# Conserved oligomeric Golgi complex subunit 8 (COG8) in Saccharomyces cerevisiae

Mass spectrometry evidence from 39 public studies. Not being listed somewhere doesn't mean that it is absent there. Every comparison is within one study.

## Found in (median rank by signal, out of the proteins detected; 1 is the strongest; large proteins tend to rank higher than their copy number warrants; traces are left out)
- cultured cells  #1900 of 3600 (35 studies, middle half 1400 to 2400)

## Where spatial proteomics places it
- golgi apparatus  yeast cells
- Golgi apparatus  yeast cells

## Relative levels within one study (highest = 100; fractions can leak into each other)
- fractions of cultured cells: 24,000 g pellet 100, 12,000 g pellet 62, 78,000 g pellet 35, cytosol 29, down to 3,000 g pellet 2

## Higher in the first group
- nitrogen limitation (C/N 50) vs carbon limitation [Saccharomyces cerevisiae chemostat cultures at dilution rate 0.2 per hour]: 1.4x (n=2)
- Hsf1 depletion with Msn2/Msn4 deletion vs control strain, at 42 °C for 30 min [Saccharomyces cerevisiae anchor-away strain cells]: 1.8x (n=3)

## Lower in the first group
- 46 °C for 30 min vs 25 °C [soluble fraction of Saccharomyces cerevisiae cultures]: 11x (n=3)

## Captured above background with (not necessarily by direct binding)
- GFP-Sgt1 pull-down vs GFP alone, at 30 °C [anti-GFP pull-downs from Saccharomyces cerevisiae cells expressing GFP or GFP-Sgt1]: 2.1x (n=4)
- GFP-Sgt1 pull-down vs GFP alone, after heat shock at 42 °C for 30 min [anti-GFP pull-downs from Saccharomyces cerevisiae cells expressing GFP or GFP-Sgt1]: 2.5x (n=4)

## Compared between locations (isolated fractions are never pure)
- Elo3-isolated ER membranes vs whole cell lysate [Saccharomyces cerevisiae cells expressing Elo3 bait grown in SCD complete medium]: 1.7x higher (n=3)
- Rtn1-isolated ER membranes vs whole cell lysate [Saccharomyces cerevisiae cells expressing Rtn1 bait grown in SCD complete medium]: 1.8x higher (n=3)

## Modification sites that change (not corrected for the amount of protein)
- S410 phosphorylation (Q04632): starvation vs exponential growth [Saccharomyces cerevisiae BY4741 cells]: 2x higher (n=2)